## RAC1 – Ras-related C3 botulinum toxin substrate 1 in Bos taurus [P62998]

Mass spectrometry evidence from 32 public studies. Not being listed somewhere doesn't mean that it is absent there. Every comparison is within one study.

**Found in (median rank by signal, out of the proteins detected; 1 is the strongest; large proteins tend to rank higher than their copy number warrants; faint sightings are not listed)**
submandibular gland — rank 190 of 3100 (1 study)
myoblasts — rank 280 of 4800 (1 study)
milk somatic cells — rank 170 of 1500 (1 study)
endometrial epithelial cells — rank 190 of 1700 (1 study)
sour cream (microbial community with Bos taurus) — rank 140 of 400 (1 study)
milk — rank 140 of 280 (2 studies, 46 to 230)
granulosa cells — rank 580 of 4100 (1 study)
cerebral cortex — rank 330 of 1200 (1 study)
cumulus cells — rank 460 of 2100 (1 study)
corpus luteum — rank 500 of 1700 (1 study)
kidney — rank 880 of 5200 (1 study)
cottage cheese (microbial community with Bos taurus) — rank 330 of 700 (1 study)
blood serum — rank 260 of 400 (1 study)
yogurt (microbial community with Bos taurus) — rank 320 of 580 (1 study)
anterior pituitary — rank 830 of 3800 (1 study)
Brie cheese (microbial community with Bos taurus) — rank 530 of 1400 (1 study)
MDBK cells — rank 860 of 3100 (1 study)
MDBK cells (Bos taurus with Caprine alphaherpesvirus 1) — rank 860 of 3100 (1 study)
oocytes — rank 480 of 840 (1 study)
testis — rank 1200 of 4400 (1 study)
rumen epithelium — rank 1000 of 3000 (1 study)
arcuate nucleus — rank 1300 of 4300 (1 study)
sperm — rank 850 of 1700 (1 study)
embryo — rank 1000 of 1700 (1 study)
blastocyst — rank 1400 of 2200 (2 studies, 1300 to 1400)

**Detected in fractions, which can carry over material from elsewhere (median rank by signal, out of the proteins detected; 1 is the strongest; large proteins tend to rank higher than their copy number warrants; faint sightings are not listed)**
rod outer segments, membranes — rank 52 of 2900 (1 study)
seminal plasma, extracellular vesicles — rank 44 of 1800 (1 study)
blood serum, filter-retained particles — rank 77 of 1100 (1 study)
infant formula, extracellular vesicles — rank 69 of 480 (1 study)
milk, extracellular vesicles — rank 82 of 490 (1 study)
uterine fluid, extracellular vesicles — rank 190 of 1600 (2 studies, 88 to 300)
heart, mitochondria — rank 280 of 3500 (1 study)
BL20 cells, extracellular vesicles (Bos taurus with Theileria annulata) — rank 160 of 810 (1 study)
liver, membranes — rank 300 of 1000 (1 study)

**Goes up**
heat inactivation after EV depletion vs no heat inactivation [small extracellular vesicles isolated by ultracentrifugation from foetal bovine serum]: 1.9× (n=3)